## Nit2 (Omega-amidase NIT2), Rattus norvegicus

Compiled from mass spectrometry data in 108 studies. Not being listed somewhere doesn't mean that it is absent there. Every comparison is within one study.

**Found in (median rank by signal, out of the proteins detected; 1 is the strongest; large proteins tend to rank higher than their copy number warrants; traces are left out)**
• kidney tubules | no. 170 of 5900 (1 study)
• primary hepatocytes | no. 120 of 2200 (1 study)
• liver | no. 150 of 3000 (14 studies, middle half 110 to 200)
• kidney | no. 180 of 4000 (6 studies, 68 to 290)
• glomerulus | no. 390 of 6200 (1 study)
• left ventricle | no. 370 of 5400 (1 study)
• right atrium | no. 430 of 5700 (1 study)
• left atrium | no. 430 of 5600 (1 study)
• right ventricle | no. 360 of 3200 (2 studies, 350 to 380)
• heart left ventricle | no. 420 of 3300 (5 studies, 340 to 740)
• heart ventricle | no. 360 of 2100 (1 study)
• cerebrospinal fluid | no. 260 of 990 (1 study)
• heart | no. 400 of 2100 (14 studies, middle half 340 to 670)
• colon | no. 390 of 1800 (1 study)
• muscle | no. 350 of 1400 (1 study)
• ovary | no. 450 of 2400 (1 study)
• liver microtissues | no. 290 of 880 (1 study)
• cultured neuronal cells | no. 780 of 6300 (1 study)
• submandibular gland | no. 700 of 4700 (1 study)
• cardiomyocytes | no. 610 of 3500 (4 studies, 280 to 680)
• neurointermediate lobe of pituitary | no. 910 of 7400 (2 studies, 820 to 1000)
• spinal cord | no. 800 of 5500 (4 studies, 460 to 1600)
• urine | no. 470 of 1900 (1 study)
• tibialis anterior muscle | no. 280 of 640 (1 study)
• R28 cells | no. 730 of 4200 (1 study)
• trigeminal ganglion | no. 780 of 4800 (1 study)
• INS-1E cells | no. 910 of 6300 (2 studies, 760 to 1100)
• cochlea | no. 610 of 2000 (1 study)
• NR8383 cells | no. 870 of 3700 (2 studies, 680 to 1100)
• thymus | no. 900 of 3800 (1 study)
• cerebellar white matter | no. 1000 of 4900 (1 study)
• medial amygdala | no. 1100 of 4500 (1 study)
• cardiac fibroblasts | no. 850 of 2800 (1 study)
• RCS cells | no. 990 of 3400 (1 study)
• atrial cardiomyocytes | no. 1100 of 4400 (1 study)
• plantaris muscle | no. 590 of 1100 (1 study)
• nucleus accumbens | no. 1400 of 5900 (2 studies, 1300 to 1500)
• INS-1 cells | no. 1300 of 5000 (1 study)
• bone marrow mesenchymal stromal cells | no. 1600 of 7300 (1 study)
• lateral septum | no. 1200 of 3800 (1 study)
• lung | no. 1400 of 5100 (3 studies, 1100 to 1600)
• visual cortex | no. 840 of 1900 (1 study)
• PC12 cells | no. 1100 of 3600 (3 studies, 390 to 1900)
• cerebral cortex | no. 1200 of 3900 (1 study)
• hippocampus | no. 1300 of 4800 (7 studies, 600 to 2000)
• NR8383 macrophages | no. 700 of 1300 (1 study)
• cerebellum molecular layer | no. 1400 of 5100 (1 study)
• brain | no. 1200 of 3200 (9 studies, middle half 1200 to 1700)
• skeletal muscle | no. 1100 of 2600 (2 studies, 1000 to 1300)
• astrocytes | no. 1400 of 3700 (1 study)
• INS-1 832/13 cells | no. 1300 of 3200 (1 study)
• primitive heart tube | no. 2000 of 7100 (1 study)
• spinal dorsal horn | no. 1000 of 1700 (1 study)
• cardiomyocyte-neuron co-culture | no. 1300 of 2500 (1 study)
• neocortex | no. 1500 of 3300 (1 study)
• frontal cortex | no. 2100 of 5800 (2 studies, 1900 to 2300)
• spleen | no. 1400 of 2600 (1 study)
• cortical neurons | no. 2000 of 4700 (1 study)
• Sertoli cells | no. 2000 of 4400 (1 study)
• spermatids | no. 2100 of 4200 (1 study)
• testis | no. 1800 of 3000 (4 studies, 1100 to 2900)
• spermatocytes | no. 2200 of 4300 (1 study)
• heart primordium | no. 3000 of 7200 (1 study)
• medial prefrontal cortex | no. 2500 of 4500 (1 study)

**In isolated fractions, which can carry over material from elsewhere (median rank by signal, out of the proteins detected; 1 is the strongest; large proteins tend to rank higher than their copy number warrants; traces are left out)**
• outer renal cortex, depleted of abundant proteins | no. 34 of 1500 (1 study)
• juxtamedullary renal cortex, depleted of abundant proteins | no. 39 of 1500 (1 study)
• primary hepatocytes, culture medium | no. 78 of 720 (1 study)
• INS-1E cells, cytoplasm | no. 450 of 6800 (1 study)
• kidney, mitochondria | no. 210 of 810 (1 study)
• prefrontal cortex, cytosol | no. 350 of 1200 (1 study)
• liver, microsomes | no. 750 of 5400 (1 study)
• PC12 cells, culture medium | no. 480 of 1900 (1 study)
• cultured neuronal cells, culture medium | no. 800 of 2900 (1 study)
• hippocampus, synaptoneurosomes | no. 1000 of 3800 (1 study)
• frontal cortex, synaptosomes | no. 2000 of 6700 (1 study)

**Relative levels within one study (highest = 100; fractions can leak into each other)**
• liver 100, kidney 67, heart 13, skeletal muscle 6, down to testis 2
• kidney 100, skeletal muscle 12, lung 9, testis 4
• liver 100, kidney 80, brain 11, testis 8
• fractions of INS-1E cells: cytoplasm 100, whole 28, membranes 3, nucleus 1

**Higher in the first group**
• 3 days of differentiation vs undifferentiated myoblasts, in membrane-enriched fraction of rat L6 myoblast cell line differentiated into myotubes: 1.3x (n=3)
• 7-day myotubes vs undifferentiated myoblasts, in membrane-enriched fraction of rat L6 myoblast cell line differentiated into myotubes: 1.9x (n=3)
• pork protein diet vs casein diet, in liver of male Sprague-Dawley rats: 1.4x (n=10)

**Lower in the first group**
• bile acid diet (1% w/w, 10 days) vs control diet, in colonic epithelial cells isolated from male Wistar Munich rats: 1.6x (n=5)
• Rbm20 knockout vs wild type, in ventricular heart tissue of 3-week-old rats: 2x (n=8)
• Tbx18 transduction vs GFP transduction, in neonatal rat ventricular myocytes in culture: 1.6x (n=5)

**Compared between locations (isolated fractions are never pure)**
• brain vs liver, in Rattus norvegicus: 8.6x lower (n=3)
• cardiac fibroblasts vs cardiomyocytes, in Rattus norvegicus: 1.6x lower (n=3)
• cytoplasm vs total lysate, in Rattus norvegicus INS-1E cells: 2.7x higher (n=3)
• membrane fraction vs total lysate, in Rattus norvegicus INS-1E cells: 9.8x lower (n=3)
• nucleus vs total lysate, in Rattus norvegicus INS-1E cells: 23x lower (n=3)
• kidney vs lung, in Rattus norvegicus: 13x higher (n=8, technical repeats)
• tubules vs glomeruli, after ex vivo perifusion, in Rattus norvegicus: 3.6x higher (n=3)
• liver vs brain, in Rattus norvegicus: 41x higher (n=8, technical repeats)
• lung vs kidney, in Rattus norvegicus: 12x lower (n=4)
• skeletal muscle vs liver, both fresh frozen, in Rattus norvegicus: 4.1x lower (n=4)
• leg muscle vs kidney, in Rattus norvegicus: 7.8x lower (n=4)
• testis vs liver, both fresh frozen, in Rattus norvegicus: 18x lower (n=4)
• testis vs kidney, in Rattus norvegicus: 24x lower (n=4)
• testis vs liver, in Rattus norvegicus: 12x lower (n=3)